## Gallus gallus EEFSEC – Eukaryotic elongation factor, selenocysteine-tRNA specific

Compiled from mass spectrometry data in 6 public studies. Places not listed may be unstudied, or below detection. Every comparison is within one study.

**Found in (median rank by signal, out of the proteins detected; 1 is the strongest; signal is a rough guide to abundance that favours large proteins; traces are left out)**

* DT40 cells	#2100 of 6100 (1 study)
* bursa of Fabricius (Gallus gallus with Reticuloendotheliosis virus)	#2200 of 5600 (1 study)
* chondrogenic micromass culture	#2300 of 5900 (1 study)
* brain	#2500 of 6300 (1 study)
* liver	#2500 of 5300 (1 study)
* midbrain	#3100 of 5800 (1 study)